# Calcium-binding protein (APZ42_011070) in Daphnia magna

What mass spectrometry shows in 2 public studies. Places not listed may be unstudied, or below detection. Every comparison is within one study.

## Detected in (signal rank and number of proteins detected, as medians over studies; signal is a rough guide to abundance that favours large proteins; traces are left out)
  gut: rank 300 of 5000 (1 study)
  whole body: rank 460 of 4400 (1 study)
  whole organism: rank 580 of 2300 (1 study)